Title: Insoluble pellet fraction of Saccharomyces cerevisiae grown at 25 °C (1 to 308 of 617)

Unstressed baker's yeast grown at 25 °C was lysed and centrifuged. This fraction is the insoluble pellet, which serves as the baseline against which heat-induced protein aggregation is measured.

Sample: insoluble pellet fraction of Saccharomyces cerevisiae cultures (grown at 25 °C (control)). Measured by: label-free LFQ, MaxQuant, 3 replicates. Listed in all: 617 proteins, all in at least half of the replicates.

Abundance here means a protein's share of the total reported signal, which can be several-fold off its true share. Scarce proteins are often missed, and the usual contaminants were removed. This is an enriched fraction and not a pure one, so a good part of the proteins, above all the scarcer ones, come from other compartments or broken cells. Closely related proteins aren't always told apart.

rank,gene name,name,amount (ppm),seen in
1,ENO2,Enolase 2,86000,3/3
2,PGK1,Phosphoglycerate kinase,67000,3/3
3,TDH3,Glyceraldehyde-3-phosphate dehydrogenase 3,58000,3/3
4,RPS14B,Small ribosomal subunit protein uS11B,57000,3/3
5,CDC19,Pyruvate kinase 1,53000,3/3
6,PDC1,Pyruvate decarboxylase isozyme 1,40000,3/3
7,ADH1,Alcohol dehydrogenase 1,39000,3/3
8,SSB2,Ribosome-associated molecular chaperone SSB2,30000,3/3
9,TEF1,Elongation factor 1-alpha,30000,3/3
10,FBA1,Fructose-bisphosphate aldolase,22000,3/3
11,SSA2,Heat shock protein SSA2,19000,3/3
12,TPI1,Triosephosphate isomerase,15000,3/3
13,EFT1,Elongation factor 2,13000,3/3
14,AHP1,Peroxiredoxin AHP1,13000,3/3
15,RPS4B/RPS4A,Small ribosomal subunit protein eS4B,13000,3/3
16,RPL10,Large ribosomal subunit protein uL16,12000,3/3
17,RPL4A,Large ribosomal subunit protein uL4A,12000,3/3
18,RPS12,Small ribosomal subunit protein eS12,12000,3/3
19,RPS3,Small ribosomal subunit protein uS3,11000,3/3
20,YEF3,Elongation factor 3A,10000,3/3
21,RPL2B/RPL2A,Large ribosomal subunit protein uL2B,8400,3/3
22,RPS5,Small ribosomal subunit protein uS7,8100,3/3
23,HSC82,ATP-dependent molecular chaperone HSC82,8000,3/3
24,GPM1,Phosphoglycerate mutase 1,7900,3/3
25,RPL3,Large ribosomal subunit protein uL3,7500,3/3
26,ALD6,"Magnesium-activated aldehyde dehydrogenase, cytosolic",7500,3/3
27,STM1,Suppressor protein STM1,7300,3/3
28,RPL7B,Large ribosomal subunit protein uL30B,7300,3/3
29,ASC1,Small ribosomal subunit protein RACK1,6100,3/3
30,RPP2A,Large ribosomal subunit protein P2A,6000,3/3
31,RPP2B,Large ribosomal subunit protein P2B,5400,3/3
32,TEF4,Elongation factor 1-gamma 2,5300,3/3
33,PGI1,Glucose-6-phosphate isomerase,5200,3/3
34,SSE1,Heat shock protein homolog SSE1,5100,3/3
35,CYS4,Cystathionine beta-synthase,5100,3/3
36,RPS8B/RPS8A,Small ribosomal subunit protein eS8B,5000,3/3
37,RPP0,Large ribosomal subunit protein uL10,4800,3/3
38,RPL28,Large ribosomal subunit protein uL15,4700,3/3
39,SSZ1,Ribosome-associated complex subunit SSZ1,4600,3/3
40,RPL21A,Large ribosomal subunit protein eL21A,4600,3/3
41,RPL16B,Large ribosomal subunit protein uL13B,4500,3/3
42,TIF1,ATP-dependent RNA helicase eIF4A,4100,3/3
43,PMA1/PMA2,Plasma membrane ATPase 1,4100,3/3
44,RPL11B/RPL11A,Large ribosomal subunit protein uL5B,3900,3/3
45,RPL13B/RPL13A,Large ribosomal subunit protein eL13B,3900,3/3
46,RPS1A,Small ribosomal subunit protein eS1A,3700,3/3
47,RPS0A,Small ribosomal subunit protein uS2A,3700,3/3
48,RPS6B/RPS6A,Small ribosomal subunit protein eS6B,3700,3/3
49,RPS2,Small ribosomal subunit protein uS5,3700,3/3
50,SSC1,"Import motor subunit, mitochondrial",3400,3/3
51,RPL9A,Large ribosomal subunit protein uL6A,3400,3/3
52,HXK2,Hexokinase-2,3300,3/3
53,PFK1,ATP-dependent 6-phosphofructokinase subunit alpha,3200,3/3
54,HSP60,"Heat shock protein 60, mitochondrial",3200,3/3
55,TSA1,Peroxiredoxin TSA1,3100,3/3
56,RPL30,Large ribosomal subunit protein eL30,3000,3/3
57,RPS22B/RPS22A,Small ribosomal subunit protein uS8B,3000,3/3
58,ACT1,Actin,3000,3/3
59,TY1B-LR3,Transposon Ty1-LR3 Gag-Pol polyprotein,2800,3/3
60,GCN1,eIF-2-alpha kinase activator GCN1,2400,3/3
61,RPL16A,Large ribosomal subunit protein uL13A,2300,3/3
62,RPS19B/RPS19A,Small ribosomal subunit protein eS19B,2200,3/3
63,RPS7A,Small ribosomal subunit protein eS7A,2200,3/3
64,RPS9B/RPS9A,Small ribosomal subunit protein uS4B,2100,3/3
65,RPL6B,Large ribosomal subunit protein eL6B,2100,3/3
66,RPS17B/RPS17A,Small ribosomal subunit protein eS17B,2000,3/3
67,RPL12B/RPL12A,Large ribosomal subunit protein uL11B,1900,3/3
68,RPS11B/RPS11A,Small ribosomal subunit protein uS17B,1900,3/3
69,EFB1,Elongation factor 1-beta,1900,3/3
70,BMH1,Protein BMH1,1800,3/3
71,ILV5,"Ketol-acid reductoisomerase, mitochondrial",1800,3/3
72,PSA1,Mannose-1-phosphate guanyltransferase,1800,3/3
73,SAM1,S-adenosylmethionine synthase 1,1800,3/3
74,RPS18B/RPS18A,Small ribosomal subunit protein uS13B,1800,3/3
75,GND1,"6-phosphogluconate dehydrogenase, decarboxylating 1",1700,3/3
76,COF1,Cofilin,1700,3/3
77,YIF1,Protein transport protein YIF1,1700,3/3
78,HOM6,Homoserine dehydrogenase,1700,3/3
79,TDH2,Glyceraldehyde-3-phosphate dehydrogenase 2,1600,3/3
80,VMA2,V-type proton ATPase subunit B,1600,3/3
81,GPP1,Glycerol-1-phosphate phosphohydrolase 1,1500,3/3
82,RPL27B/RPL27A,Large ribosomal subunit protein eL27B,1500,3/3
83,TAL1,Transaldolase,1500,3/3
84,VMA1,V-type proton ATPase catalytic subunit A,1500,3/3
85,RPL8B,Large ribosomal subunit protein eL8B,1400,3/3
86,SAH1,Adenosylhomocysteinase,1400,3/3
87,PFK2,ATP-dependent 6-phosphofructokinase subunit beta,1400,3/3
88,ADE17,Bifunctional purine biosynthesis protein ADE17,1400,3/3
89,RPS10A/RPS10B,Small ribosomal subunit protein eS10A,1400,3/3
90,CDC48,Cell division control protein 48,1400,3/3
91,RPL19B/RPL19A,Large ribosomal subunit protein eL19,1400,3/3
92,ENO1,Enolase 1,1400,3/3
93,TKL1,Transketolase 1,1400,3/3
94,RPS24B/RPS24A,Small ribosomal subunit protein eS24B,1300,3/3
95,PAB1,"Polyadenylate-binding protein, cytoplasmic and nuclear",1300,3/3
96,IMD3,Inosine-5'-monophosphate dehydrogenase 3,1300,3/3
97,RPS20,Small ribosomal subunit protein uS10,1300,3/3
98,RPL5,Large ribosomal subunit protein uL18,1300,3/3
99,COT1,Vacuolar zinc transporter COT1,1300,3/3
100,RPL24A,Large ribosomal subunit protein eL24A,1200,3/3
101,RPS31/RPL40B/RPL40A/…,Ubiquitin-ribosomal protein eS31 fusion protein,1200,3/3
102,DED1,ATP-dependent RNA helicase DED1,1100,3/3
103,RPL25,Large ribosomal subunit protein uL23,1100,3/3
104,ATP1,"ATP synthase subunit alpha, mitochondrial",1100,3/3
105,HYP2,Eukaryotic translation initiation factor 5A-1,1100,3/3
106,TMA19,Translationally-controlled tumor protein homolog,1100,3/3
107,TRR1,Thioredoxin reductase 1,1100,3/3
108,RPL36B,Large ribosomal subunit protein eL36B,1100,3/3
109,YPR127W,Putative pyridoxal reductase,1100,2/3
110,ELO3,Fatty acid elongase 3,1000,3/3
111,PPT1,Serine/threonine-protein phosphatase T,1000,3/3
112,CYS3,Cystathionine gamma-lyase,1000,3/3
113,ATP2,"ATP synthase subunit beta, mitochondrial",1000,3/3
114,IPP1,Inorganic pyrophosphatase,990,3/3
115,FAS1,Fatty acid synthase subunit beta,960,3/3
116,RPL18B/RPL18A,Large ribosomal subunit protein eL18B,930,3/3
117,RPS13,Small ribosomal subunit protein uS15,930,3/3
118,RPL26B/RPL26A,Large ribosomal subunit protein uL24B,920,3/3
119,RPL17A,Large ribosomal subunit protein uL22A,920,3/3
120,NOP58,Nucleolar protein 58,910,3/3
121,SSA1,Heat shock protein SSA1,910,3/3
122,RPP1A,Large ribosomal subunit protein P1A,900,3/3
123,RPL20B/RPL20A,Large ribosomal subunit protein eL20B,890,3/3
124,STE23,A-factor-processing enzyme,880,3/3
125,ADE6,Phosphoribosylformylglycinamidine synthase,870,3/3
126,KAR2,Endoplasmic reticulum chaperone BiP,870,3/3
127,LSP1,Sphingolipid long chain base-responsive protein LSP1,870,3/3
128,STE24,CAAX prenyl protease 1,850,3/3
129,RPL22A,Large ribosomal subunit protein eL22A,850,3/3
130,RPS23B/RPS23A,Small ribosomal subunit protein uS12B,840,3/3
131,RPL31B/RPL31A,Large ribosomal subunit protein eL31B,840,3/3
132,RPL15A/RPL15B,Large ribosomal subunit protein eL15A,820,3/3
133,VMA5,V-type proton ATPase subunit C,810,2/3
134,CPR1,Peptidyl-prolyl cis-trans isomerase,810,3/3
135,OYE2,NADPH dehydrogenase 2,800,3/3
136,SUI3,Eukaryotic translation initiation factor 2 subunit beta,770,3/3
137,RPL35B/RPL35A,Large ribosomal subunit protein uL29B,760,3/3
138,RPS16B/RPS16A,Small ribosomal subunit protein uS9B,730,3/3
139,MLC1,Myosin light chain 1,730,3/3
140,FKS1,"1,3-beta-glucan synthase component FKS1",730,3/3
141,ERG10,Acetyl-CoA acetyltransferase,710,3/3
142,GRS1,"Glycine--tRNA ligase 1, mitochondrial",710,3/3
143,ADE13,Adenylosuccinate lyase,700,3/3
144,HTA2/HTA1,Histone H2A.2,700,2/3
145,THR4,Threonine synthase,690,3/3
146,RPS7B,Small ribosomal subunit protein eS7B,690,3/3
147,PDI1,Protein disulfide-isomerase,690,3/3
148,NPL3,Serine/arginine (SR)-type shuttling mRNA binding protein NPL3,640,3/3
149,CMD1,Calmodulin,630,3/3
150,SSB1,Ribosome-associated molecular chaperone SSB1,620,3/3
151,SUB2,ATP-dependent RNA helicase SUB2,620,3/3
152,RPS1B,Small ribosomal subunit protein eS1B,620,3/3
153,PET9,"ADP,ATP carrier protein 2",620,3/3
154,BFR1,Nuclear segregation protein BFR1,600,3/3
155,PDB1,"Pyruvate dehydrogenase E1 component subunit beta, mitochondrial",590,3/3
156,CDC60,"Leucine--tRNA ligase, cytoplasmic",580,3/3
157,SBP1,Single-stranded nucleic acid-binding protein,580,3/3
158,ARC1,tRNA-aminoacylation cofactor ARC1,570,2/3
159,RPL14B,Large ribosomal subunit protein eL14B,570,3/3
160,VAS1,"Valine--tRNA ligase, mitochondrial",570,3/3
161,ADK1,Adenylate kinase,560,3/3
162,PFY1,Profilin,560,2/3
163,RPS15,Small ribosomal subunit protein uS19,550,2/3
164,ZUO1,Zuotin,540,3/3
165,DED81,"Asparagine--tRNA ligase, cytoplasmic",540,3/3
166,ADE57,"Bifunctional purine biosynthetic protein ADE5,7",530,3/3
167,GLY1,Low specificity L-threonine aldolase,520,2/3
168,EGD1,Nascent polypeptide-associated complex subunit beta-1,520,3/3
169,TRX1,Thioredoxin-1,520,3/3
170,ALA1,"Alanine--tRNA ligase, mitochondrial",520,3/3
171,VCX1,Vacuolar calcium ion transporter,520,3/3
172,FPR3,Peptidyl-prolyl cis-trans isomerase,510,3/3
173,DUG1,Cys-Gly metallodipeptidase DUG1,500,3/3
174,GLN4,Glutamine--tRNA ligase,500,3/3
175,TOM1,E3 ubiquitin-protein ligase TOM1,500,2/3
176,SER1,Phosphoserine aminotransferase,480,2/3
177,GUA1,GMP synthase [glutamine-hydrolyzing],480,3/3
178,EGD2,Nascent polypeptide-associated complex subunit alpha,470,3/3
179,ARO4,"Phospho-2-dehydro-3-deoxyheptonate aldolase, tyrosine-inhibited",460,3/3
180,YNL134C,Uncharacterized protein YNL134C,450,3/3
181,GDH1,NADP-specific glutamate dehydrogenase 1,450,3/3
182,ILS1,"Isoleucine--tRNA ligase, cytoplasmic",450,3/3
183,SES1,"Serine--tRNA ligase, cytoplasmic",430,3/3
184,TRX2,Thioredoxin-2,430,3/3
185,SNQ2,Protein SNQ2,430,3/3
186,SEC53,Phosphomannomutase,420,3/3
187,GUS1,"Glutamate--tRNA ligase, cytoplasmic",410,3/3
188,ARF1,ADP-ribosylation factor 1,410,3/3
189,ADH3,"Alcohol dehydrogenase 3, mitochondrial",410,3/3
190,NSR1,Nuclear localization sequence-binding protein,410,3/3
191,GSP2,GTP-binding nuclear protein GSP2/CNR2,410,3/3
192,GCD11,Eukaryotic translation initiation factor 2 subunit gamma,400,3/3
193,OLA1,Obg-like ATPase 1,400,3/3
194,PHB1,Prohibitin-1,390,3/3
195,TIF35,Eukaryotic translation initiation factor 3 subunit G,390,3/3
196,SOD1,Superoxide dismutase [Cu-Zn],390,3/3
197,YRO2/MRH1,Protein YRO2,380,3/3
198,THR1,Homoserine kinase,380,2/3
199,VPS1,Vacuolar protein sorting-associated protein 1,380,3/3
200,UGP1,UTP--glucose-1-phosphate uridylyltransferase,380,3/3
201,VPH1,"V-type proton ATPase subunit a, vacuolar isoform",380,3/3
202,ADE3,"C-1-tetrahydrofolate synthase, cytoplasmic",370,3/3
203,YHR020W,Putative proline--tRNA ligase YHR020W,370,3/3
204,RPS27B/RPS27A,Small ribosomal subunit protein eS27B,360,3/3
205,MMF1,"Protein MMF1, mitochondrial",360,3/3
206,SPF1,Endoplasmic reticulum transmembrane helix translocase,360,3/3
207,WRS1,"Tryptophan--tRNA ligase, cytoplasmic",360,3/3
208,ADE1,Phosphoribosylaminoimidazole-succinocarboxamide synthase,360,3/3
209,ADE12,Adenylosuccinate synthetase,360,2/3
210,RRP12,Ribosomal RNA-processing protein 12,360,3/3
211,HTB2/HTB1,Histone H2B.2,360,3/3
212,ARO2,Chorismate synthase ARO2,360,3/3
213,HTS1,"Histidine--tRNA ligase, mitochondrial",350,3/3
214,CCT2,T-complex protein 1 subunit beta,350,3/3
215,KAP123,Importin subunit beta-4,350,3/3
216,TRP5,Tryptophan synthase,340,3/3
217,URA2,Multifunctional protein URA2,340,3/3
218,ARO8,Aromatic/aminoadipate aminotransferase 1,340,3/3
219,ERG13,Hydroxymethylglutaryl-CoA synthase,340,3/3
220,HHF1,Histone H4,330,3/3
221,PMT4,Dolichyl-phosphate-mannose--protein mannosyltransferase 4,320,3/3
222,CPR5,Peptidyl-prolyl cis-trans isomerase D,320,3/3
223,SEC21,Coatomer subunit gamma,320,3/3
224,SEC26,Coatomer subunit beta,320,3/3
225,SGT2,Small glutamine-rich tetratricopeptide repeat-containing protein 2,310,3/3
226,PIL1,Sphingolipid long chain base-responsive protein PIL1,310,3/3
227,CHC1,Clathrin heavy chain,310,3/3
228,SRO9,RNA-binding protein SRO9,310,3/3
229,PTR2,Peptide transporter PTR2,300,3/3
230,DLD3,D-2-hydroxyglutarate--pyruvate transhydrogenase DLD3,300,3/3
231,DPS1,"Aspartate--tRNA ligase, cytoplasmic",300,3/3
232,FAS2,Fatty acid synthase subunit alpha,300,3/3
233,RPL1B/RPL1A,Large ribosomal subunit protein uL1B,300,3/3
234,LIA1,Deoxyhypusine hydroxylase,300,3/3
235,SSE2,Heat shock protein homolog SSE2,300,2/3
236,RPS21B,Small ribosomal subunit protein eS21B,300,3/3
237,RSN1,Uncharacterized protein RSN1,290,3/3
238,LYS20,"Homocitrate synthase, cytosolic isozyme",290,3/3
239,ROK1,ATP-dependent RNA helicase ROK1,290,2/3
240,AAT2,"Aspartate aminotransferase, cytoplasmic",290,3/3
241,UBA1,Ubiquitin-activating enzyme E1 1,280,3/3
242,RPS28A/RPS28B,Small ribosomal subunit protein eS28A,280,3/3
243,IDH2,"Isocitrate dehydrogenase [NAD] subunit 2, mitochondrial",280,3/3
244,RPL32,Large ribosomal subunit protein eL32,280,3/3
245,RPL43B/RPL43A,Large ribosomal subunit protein eL43B,280,3/3
246,NAP1,Nucleosome assembly protein,270,2/3
247,SUP45,Eukaryotic peptide chain release factor subunit 1,270,2/3
248,ADO1,Adenosine kinase,270,3/3
249,RPL33A,Large ribosomal subunit protein eL33A,270,3/3
250,EMP70,Transmembrane 9 superfamily member 1,270,3/3
251,WTM1,Transcriptional modulator WTM1,260,3/3
252,EMP47,Protein EMP47,260,3/3
253,RPS30B/RPS30A,Small ribosomal subunit protein eS30B,260,3/3
254,URA1,Dihydroorotate dehydrogenase (fumarate),260,2/3
255,ACS2,Acetyl-coenzyme A synthetase 2,260,3/3
256,RPA135,DNA-directed RNA polymerase I subunit RPA135,250,3/3
257,YHB1,Flavohemoprotein,250,3/3
258,RPG1,Eukaryotic translation initiation factor 3 subunit A,240,3/3
259,PRO2,Gamma-glutamyl phosphate reductase,240,3/3
260,APE3,Aminopeptidase Y,240,2/3
261,POR1,Non-selective voltage-gated ion channel 1,240,3/3
262,RPL38,Large ribosomal subunit protein eL38,230,3/3
263,FPR1,FK506-binding protein 1,230,3/3
264,MET6,5-methyltetrahydropteroyltriglutamate--homocysteine methyltransferase,230,2/3
265,UTP4,U3 small nucleolar RNA-associated protein 4,230,3/3
266,ILV3,"Dihydroxy-acid dehydratase, mitochondrial",230,3/3
267,FAT1,Very long-chain fatty acid transport protein,230,3/3
268,YMR226C,NADP-dependent 3-hydroxy acid dehydrogenase,230,3/3
269,APE2,"Aminopeptidase 2, mitochondrial",230,3/3
270,TCP1,T-complex protein 1 subunit alpha,220,3/3
271,SCP160,Protein SCP160,220,3/3
272,SAR1,Small COPII coat GTPase SAR1,220,2/3
273,RPN2,26S proteasome regulatory subunit RPN2,220,3/3
274,CKA2,Casein kinase II subunit alpha',220,2/3
275,ECM33,Cell wall protein ECM33,220,3/3
276,SEC7,ADP-ribosylation factor guanine nucleotide-exchange factor SEC7,210,3/3
277,HHT1,Histone H3,210,3/3
278,RHO1,GTP-binding protein RHO1,210,3/3
279,YGP1,Protein YGP1,210,3/3
280,FRS1,Phenylalanine--tRNA ligase beta subunit,210,2/3
281,VMA8,V-type proton ATPase subunit D,210,2/3
282,STE2,Pheromone alpha factor receptor,210,3/3
283,CHO2,Phosphatidylethanolamine N-methyltransferase,210,3/3
284,HXT3,Low-affinity glucose transporter HXT3,200,3/3
285,HEL2,E3 ubiquitin-protein ligase HEL2,200,3/3
286,HOM2,Aspartate-semialdehyde dehydrogenase,200,3/3
287,GPD2,"Glycerol-3-phosphate dehydrogenase [NAD(+)] 2, mitochondrial",200,3/3
288,GUK1,Guanylate kinase,200,3/3
289,VMA4,V-type proton ATPase subunit E,200,3/3
290,PRS3,Ribose-phosphate pyrophosphokinase 3,200,2/3
291,SEC61,Protein transport protein SEC61,200,3/3
292,RPT5,26S proteasome regulatory subunit 6A,200,2/3
293,RTN1,Reticulon-like protein 1,200,3/3
294,FUN12,Eukaryotic translation initiation factor 5B,200,3/3
295,RPP1B,Large ribosomal subunit protein P1B,200,3/3
296,GPD1,Glycerol-3-phosphate dehydrogenase [NAD(+)] 1,190,2/3
297,PHO91,Low-affinity phosphate transporter PHO91,190,3/3
298,GSF2,Glucose-signaling factor 2,190,3/3
299,RNR4,Ribonucleoside-diphosphate reductase small chain 2,190,2/3
300,IMD4,Inosine-5'-monophosphate dehydrogenase 4,190,2/3
301,SEC23,Protein transport protein SEC23,190,2/3
302,KRS1,"Lysine--tRNA ligase, cytoplasmic",190,3/3
303,NOP56,Nucleolar protein 56,190,3/3
304,GDA1,Guanosine-diphosphatase,190,2/3
305,HSP82,ATP-dependent molecular chaperone HSP82,180,2/3
306,CRM1,Exportin-1,180,3/3
307,ALE1,Lysophospholipid acyltransferase,180,2/3
308,URA5,Orotate phosphoribosyltransferase 1,180,2/3

The values are each protein's share of the total pellet signal, not absolute amounts. The largest shares belong to glycolytic and fermentative enzymes (ENO2, PGK1, TDH3, CDC19, PDC1, ADH1), translation factors and many ribosomal proteins, together with the chaperones SSB2 and SSA2. Ribosomes sediment under high-speed centrifugation, and very abundant cytosolic enzymes can carry over. This pellet is therefore not made up purely of aggregated proteins.